## Phosphoribosylamine--glycine ligase (purD), Clostridioides difficile

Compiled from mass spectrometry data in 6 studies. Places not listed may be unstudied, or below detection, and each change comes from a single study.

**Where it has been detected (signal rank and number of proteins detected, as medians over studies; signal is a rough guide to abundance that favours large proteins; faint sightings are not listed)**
cultured cells (Clostridioides difficile with Agathobacter rectalis): rank 160 of 1700 (1 study)
spores: rank 260 of 1100 (1 study)
cultured cells: rank 670 of 1600 (3 studies, 110 to 960)

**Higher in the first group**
co-culture with Agathobacter rectalis vs mono-culture, in Clostridioides difficile 630 grown anaerobically in mGAM medium: 6.5-fold (n=4)
spores vs vegetative cells, in spores of Clostridioides difficile 630 vs vegetative cells of Clostridioides difficile 630 grown in culture: 3-fold (n=3)

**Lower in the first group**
co-culture with Bifidobacterium longum (separated by transwell membrane, 10 h) vs monoculture, in Clostridioides difficile ATCC 9689 cells grown in RCM medium in a transwell bottom chamber: 2.2-fold (n=4)